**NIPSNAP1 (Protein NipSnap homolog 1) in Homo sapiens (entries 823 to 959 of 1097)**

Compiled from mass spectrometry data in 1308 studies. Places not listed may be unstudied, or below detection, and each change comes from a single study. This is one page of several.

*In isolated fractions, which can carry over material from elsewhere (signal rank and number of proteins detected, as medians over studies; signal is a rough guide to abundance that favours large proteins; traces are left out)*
AMO-1 cells, cell surface: no. 560 of 2600 (1 study)
hippocampus, RIPA buffer extract: no. 740 of 4200 (1 study)
pancreatic cancer cell lines, nucleus: no. 610 of 2800 (1 study)
IMR-5 cells, plasma membrane: no. 790 of 4500 (1 study)
spinal cord, synaptoneurosomes: no. 880 of 5500 (1 study)
neuroblastoma xenograft, plasma membrane: no. 780 of 4300 (1 study)
NCI-H358 cells in decellularized lung scaffold, extracellular matrix extract (Homo sapiens with Rattus norvegicus): no. 660 of 3000 (1 study)
SEM cells, cell surface: no. 590 of 2400 (1 study)
PC-3 cells, membranes: no. 830 of 4600 (1 study)
TOM-1 cells, cell surface: no. 590 of 2300 (1 study)
SH-SY5Y cells, plasma membrane: no. 850 of 4600 (1 study)
MIA PaCa-2 cells, membranes: no. 610 of 2300 (1 study)
glioblastoma cells, mitochondria-associated membranes: no. 1100 of 7500 (1 study)
fetal cortex cerebroids, insoluble extracellular matrix fraction: no. 660 of 2500 (1 study)
retinal pigment epithelium, mitochondria-enriched fraction: no. 850 of 4100 (1 study)
virions (Human betaherpesvirus 5 with Homo sapiens): no. 710 of 2800 (1 study)
virions (Zaire ebolavirus with Homo sapiens): no. 800 of 3300 (1 study)
IMR-90 cells, soluble fraction: no. 1200 of 7100 (1 study)
iPSC-derived cardiac fibroblast matrix, decellularized extracellular matrix: no. 1100 of 5700 (1 study)
SK-N-AS cells, plasma membrane: no. 1000 of 4400 (1 study)
engineered vascular tissue, soluble extract: no. 1400 of 8100 (1 study)
NBL-S cells, plasma membrane: no. 1100 of 4800 (1 study)
white matter, extracellular vesicles: no. 990 of 3500 (1 study)
HEK293 cells, soluble fraction: no. 1100 of 4300 (1 study)
LNCaP cells, extracellular vesicles: no. 1100 of 3800 (1 study)
metastatic melanoma tissue, extracellular vesicles: no. 1400 of 6000 (1 study)
retina, RIPA buffer extract: no. 1300 of 4600 (1 study)
hippocampus, lysis buffer extract: no. 1300 of 4300 (1 study)
BLaER1 cells, chromatin: no. 1400 of 4800 (1 study)
fibroblasts, organelles: no. 1700 of 6700 (1 study)
fibroblasts, organelles (Homo sapiens with Murine respirovirus): no. 1900 of 6700 (1 study)

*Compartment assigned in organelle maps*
mitochondrion: U2OS cells, NCI-H2009 cells, Flp-In 293 cells, MRC-5 cells, fibroblasts, liver, HEK293 cells, SGBS adipocytes, THP-1 cells, iNeurons, iPSC-CMs, A549 cells

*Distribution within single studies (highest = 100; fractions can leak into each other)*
liver cancer cell lines 100, biliary tract cancer cell lines 86, endometrium cancer cell lines 83, ovary cancer cell lines 75, down to thyroid cancer cells 34
hCMEC/D3 cells plasma membrane 100, hCMEC/D3 cells crude membranes 87, HBMEC/ciB cells plasma membrane 50, HBMEC/ciB cells crude membranes 46
HCC1569 cells 100, HCC70 cells 85, MCF7 cells 83, LCC2 cells 72, down to BT-549 cells 48
HCC1419 cells 100, MCF7 cells 80, T47D cells 77, MDA-MB-157 cells 70, down to HCC38 cells 29
SUM185PE cells 100, HCC2157 cells 97, MDA-MB-453 cells 86, HCC1599 cells 72, down to MDA-MB-231 cells 46
cortical neurons 100, neural progenitor cells 44, induced pluripotent stem cells 37
hepatocytes 100, Kupffer cells 6, hepatic stellate cells 5, liver sinusoidal endothelial cells 1
embryoid bodies 100, induced pluripotent stem cells 72, foreskin fibroblasts 44
induced pluripotent stem cells 100, HT-29 cells 85, RKO cells 52
embryoid bodies 100, embryonic stem cells 64, foreskin fibroblasts 36
embryoid bodies 100, embryonic stem cells 90, foreskin fibroblasts 56
SUP-B15 cells cell surface 100, EBV B lymphoblastoid cells cell surface 66, RS4;11 cells cell surface 58, BV-173 cells cell surface 57, down to BEL-1 cells cell surface 12
Kasumi-1 cells 100, SET-2 cells 59, OCI-AML3 cells 51, NB4 cells 49, down to OCI-AML5 cells 13
G-361 cells 100, A375 cells 59, RPMI-7951 cells 56, SK-MEL-3 cells 38, down to SK-MEL-1 cells 20
LC4-1 cells 100, Kasumi-9 cells 96, 697 cells 91, P30-OHKUBO cells 78, down to ALL-PO cells 27
TT cells 100, SU.86.86 cells 63, COR-L24 cells 53, KYSE-270 cells 36
embryonic stem cells 100, foreskin fibroblasts 38, 2102Ep cells 24
Caco-2 cells membranes 100, SK-BR-3 cells membranes 11
induced pluripotent stem cells 100, iPSC-derived endothelial cells 39, HUVEC 28
fractions of trophectoderm stem cells: nanovesicles 100, whole 35, extracellular vesicles 18
U2OS cells 100, HEK293T cells 96, HCT116 cells 88, RPE1 cells 53
HepG2 cells 100, Huh7 cells 87, Hep3B cells 64, HuH-1 cells 51, down to SNU-387 cells 11
MCF7 cells 100, NCI-H2030 cells 98, Jurkat cells 68, NCI-H1975 cells 60, down to SK-MEL-2 cells 18
HPAC cells 100, PANC-1 cells 98, MIA PaCa-2 cells 69, Panc 10.05 cells 55, down to SW1990 cells 27
LNCaP cells 100, HepG2 cells 70, Jurkat cells 60, A549 cells 44, down to K562 cells 3
HepG2 cells 100, Huh7 cells 88, Hep3B cells 64, HuH-1 cells 51, down to SNU-387 cells 10
astrocytes 100, GIN28 cells 56, GIN8 cells 55, GIN31 cells 34
astrocytes membranes 100, GIN28 cells membranes 36, GIN8 cells membranes 14, GIN31 cells membranes 6
KURAMOCHI cells 100, OVSAHO cells 87, NIH:OVCAR-3 cells 83, CaOV3 cells 61, down to ES-2 cells 16
fractions of neural stem cells: cytosol 100, whole 97, nucleus 49
fractions of HEK293T cells: REEP5-positive ER membrane vesicles 100, whole 69, microsomes 31
fractions of HEK293T cells: whole 100, SEC61b-positive ER membrane vesicles 37, microsomes 25
fractions of MDA-MB-231 cells: large extracellular vesicles 100, motile vesicles 96, blebbisomes 48, small extracellular vesicles 2

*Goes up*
human 1BR3-hTERT immortalized fibroblasts; 6 Gy irradiation (48 h) vs untreated, in PBRM1 knockout cells: 2x (n=2)
human 22Rv1 prostate cancer cells vs human RWPE-1 benign prostate epithelial cells; 22Rv1 prostate cancer cells vs benign RWPE-1 cells, both in MEM: 7.2x (n=3)
sorted CD14++CD16- classical blood monocytes of adults; ARDS vs healthy control: 4.5x (n=4)
surgically resected breast tissue from patients with triple-negative breast cancer; triple-negative breast tumor vs matched adjacent non-tumor tissue: 2.4x (n=9)
chronically stimulated human primary CD8+ T cells expanded in culture; TWS119 (7 µmol/L) vs DMSO: 1.7x (n=3)
human cerebral organoids derived from stem cells; day 25 vs day 0 of differentiation: 1.5x (n=4)
human cerebral organoids derived from stem cells; day 43 vs day 0 of differentiation: 1.3x (n=4)
cortical neurons differentiated from human induced pluripotent stem cells vs neural progenitor cells differentiated from human induced pluripotent stem cells; neurons vs neural progenitor cells: 2.2x (n=6)
10-week cortical organoids differentiated from human induced pluripotent stem cells vs human induced pluripotent stem cells (UCLiOO017-A-1 line); cortical organoids (IDMA medium) vs undifferentiated iPSCs: 2.2x (n=3)
10-week cortical organoids differentiated from human induced pluripotent stem cells vs human induced pluripotent stem cells (UCLiOO017-A-1 line); cortical organoids (BrainPhys medium) vs undifferentiated iPSCs: 3.5x (n=3)
human neural stem cells differentiated in culture for 14 days vs human neural stem cells in culture; 14 days of differentiation (PBS) vs undifferentiated: 1.9x (n=3)
human neocortex-derived neuroepithelial stem cell cultures; 60 days of differentiation vs undifferentiated stem cells: 1.5x (n=3)
human neocortex-derived neuroepithelial stem cell cultures; 90 days of differentiation vs undifferentiated stem cells: 1.9x (n=3)
human neocortex-derived neuroepithelial stem cell cultures; 120 days of differentiation vs undifferentiated stem cells: 1.7x (n=2)
adipocytes differentiated in culture from stromal vascular fraction cells of human subcutaneous adipose tissue; rosiglitazone vs solvent control: 2x (n=7)
embryoid bodies differentiated from human hi12 iPSCs vs human hi12 induced pluripotent stem cells; embryoid bodies vs iPSCs: 1.4x (n=3)
embryoid bodies differentiated from human H9 embryonic stem cells vs human H9 embryonic stem cells; embryoid body differentiation vs undifferentiated stem cells: 1.5x (n=3)
human EW-1 Ewing sarcoma cells with doxycycline-inducible EWSR1-FLI1 shRNA; doxycycline-induced EWSR1-FLI1 knockdown vs untreated: 2x (n=3)
human EW-7 Ewing sarcoma cells with doxycycline-inducible EWSR1-FLI1 shRNA; doxycycline-induced EWSR1-FLI1 knockdown vs untreated: 1.7x (n=3)
laser-microdissected epithelial cells from human fallopian tube lesions and high-grade serous carcinoma; STIL vs FOXJ1-negative epithelium: 1.5x (n=8)
laser-microdissected epithelial cells from human fallopian tube lesions and high-grade serous carcinoma; invasive carcinoma vs FOXJ1-negative epithelium: 1.9x (n=6)
human HCT116 colorectal cancer cells; miR-195-5p mimic vs negative control mimic: 1.7x (n=3)
human HCT116 colorectal cancer cells; miR-497-5p mimic vs negative control mimic: 1.8x (n=3)
human HEK293 cells; MRPS27 knockout vs wild type: 1.8x (n=4)
human HEK293 wild-type cells; hypoxia (1% O2, 1 week) vs normoxia (21% O2): 1.7x (n=3)
human induced pluripotent stem cells undergoing hepatogenic differentiation; day 12 of HC3X differentiation vs day 0 undifferentiated: 4x (n=4)
human induced pluripotent stem cells undergoing hepatogenic differentiation; day 20 of HC3X differentiation vs day 0 undifferentiated: 5.3x (n=4)
human HL-60 clone 15 cells; sodium butyrate (0.5 mM, 5 days) vs undifferentiated: 1.7x (n=4)
human HL-60 clone 15 cells; sodium butyrate plus IL-5 (5 days) vs undifferentiated: 1.7x (n=4)
human Huh7 hepatoma cells; MERS-CoV infection (24 h) vs mock: 1.4x (n=3)
human imBMEP-A immortalized bone marrow erythroid progenitor cells; day 7 vs day 0 of differentiation: 2.4x (n=8)
NP-40-insoluble fraction of human IMR90 lung fibroblasts; replicative senescent vs proliferative: 2.2x (n=4)
NP-40-insoluble fraction of human IMR90 lung fibroblasts; replicative senescent vs proliferative, both ATP-supplemented: 3.1x (n=4)
proliferative early-passage human IMR90 lung fibroblasts; Inflachromene (5 days) vs untreated: 1.8x (n=3)
proliferative early-passage human IMR90 lung fibroblasts; serum starvation (0.01% FBS, 1 day) vs complete medium: 1.5x (n=3)
induced hepatocytes differentiated from human iPSCs in culture vs human induced pluripotent stem cells; induced hepatocytes vs iPSCs, both control: 5.8x (n=5)
human hiPSC-derived Ngn2-induced neurons vs human hiPSCs; Ngn2-induced neurons (18 days) vs hiPSCs: 2.2x (n=2)
H9 human embryonic stem cells differentiating into induced neurons by NGN2 induction; day 6 vs day 0 of neuronal differentiation: 1.4x (n=2)
H9 human embryonic stem cells differentiating into induced neurons by NGN2 induction; day 8 vs day 0 of neuronal differentiation: 1.7x (n=2)
H9 human embryonic stem cells differentiating into induced neurons by NGN2 induction; day 10 vs day 0 of neuronal differentiation: 1.8x (n=2)
H9 human embryonic stem cells differentiating into induced neurons by NGN2 induction; day 12 vs day 0 of neuronal differentiation: 1.8x (n=2)
human iPSC-derived NGN2-induced glial-free excitatory neurons (igNeurons) differentiated from iPSCs; 9 days of differentiation vs undifferentiated iPSCs: 2.9x (n=3)
human iPSC-derived NGN2-induced glial-free excitatory neurons (igNeurons) differentiated from iPSCs; day 40 neurons vs undifferentiated iPSCs: 4.8x (n=3)
human iPSC-derived cells carrying doxycycline-inducible NGN2, cultured feeder-free; day 7 of neuronal induction vs undifferentiated iPSCs: 2.5x (n=3)
human iPSC-derived cells carrying doxycycline-inducible NGN2, cultured feeder-free; day 14 of neuronal induction vs undifferentiated iPSCs: 3.1x (n=3)
human induced pluripotent stem cells 201B7 vs human dermal fibroblasts HDF1388 in culture; iPSC 201B7 vs parental dermal fibroblasts: 2.7x (n=3)
human KOLF2.1J iPSCs differentiated into neurons in culture; day 7 of neuronal differentiation vs undifferentiated iPSCs: 1.6x (n=5)
human KOLF2.1J iPSCs differentiated into neurons in culture; day 10 of neuronal differentiation vs undifferentiated iPSCs: 1.8x (n=5)
human KOLF2.1J iPSCs differentiated into neurons in culture; day 14 of neuronal differentiation vs undifferentiated iPSCs: 2.2x (n=5)
human KOLF2.1J iPSCs differentiated into neurons in culture; day 21 of neuronal differentiation vs undifferentiated iPSCs: 2.4x (n=5)
human KOLF2.1J iPSCs differentiated into neurons in culture; day 28 of neuronal differentiation vs undifferentiated iPSCs: 3.8x (n=5)
human NGN3-inducible iPSC-derived neurons (NGN3m line) differentiated in culture; day 5 vs day 0 of doxycycline-induced NGN3 differentiation: 3x (n=3)
human NGN3-inducible iPSC-derived neurons (NGN3m line) differentiated in culture; day 5 vs day 3 of doxycycline-induced NGN3 differentiation: 2.2x (n=3)
human Ff-I01 iPSCs differentiated into hepatocyte-like cells in 2D culture; day 11 of differentiation vs day 0 iPSCs: 1.8x (n=3)
human Ff-I01 iPSCs differentiated into hepatocyte-like cells in 2D culture; day 13 of differentiation vs day 0 iPSCs: 2.3x (n=3)
human Ff-I01 iPSCs differentiated into hepatocyte-like cells in 2D culture; day 17 of differentiation vs day 0 iPSCs: 3.4x (n=2)
human Ff-I01 iPSCs differentiated into hepatocyte-like cells in 2D culture; day 21 of differentiation vs day 0 iPSCs: 2.3x (n=3)
human Jurkat T cells; activation for 18 h vs unstimulated: 1.6x (n=3)
human K562 cells with SNORD127 gene inactivated; PMA vs untreated, in SNORD127-inactivated cells: 2.4x (n=3)
human K562 cells with SNORD98 gene inactivated; PMA vs untreated, in SNORD98-inactivated cells: 1.8x (n=4)
human K562 cells with SNORD91A gene inactivated; PMA vs untreated, in SNORD91A-inactivated cells: 2x (n=4)
human K562 cells stably transduced with a lentiviral vector; LIN28A overexpression vs empty vector: 1.4x (n=3)
fresh-frozen tumour tissue from patients with liver or bile duct cancers; hepatocellular carcinoma vs intrahepatic cholangiocarcinoma on normal liver: 2.6x (n=6)
human LNCaP prostate cancer cells vs human RWPE-1 benign prostate epithelial cells; LNCaP prostate cancer cells vs benign RWPE-1 cells, both in MEM: 8.4x (n=3)
human LUHMES cells differentiated towards neurons in culture; day 15 of differentiation vs day 0, wild type: 4.9x (n=3)
human MDA-MB-231 breast cancer cells; palbociclib (7 days) vs DMSO, in serum-containing medium: 2.6x (n=2)
human MDA-MB-231 breast cancer cells; palbociclib (7 days) vs DMSO, serum-free medium for the last 24 h: 2x (n=3)
human MHH-ES-1 Ewing sarcoma cells with doxycycline-inducible EWSR1-FLI1 shRNA; doxycycline-induced EWSR1-FLI1 knockdown vs untreated: 2x (n=3)
human MM.1S multiple myeloma cells; E14 (1 µM, 18 h) vs DMSO: 1.7x (n=4)
3D neural stem cell spheroids derived from human SBAD2 iPSCs by neural induction vs human SBAD2 induced pluripotent stem cells; day 21 neural stem cells vs day 0 iPSCs: 2.3x (n=5)
human OMM2.5 uveal melanoma cells expressing Cas9 with a doxycycline-inducible CDS2 sgRNA; doxycycline-induced CDS2 knockout vs DMSO vehicle: 1.9x (n=3)
human PANC-1 pancreatic cancer cells; RMC-7977 (168 h) vs DMSO: 1.7x (n=3)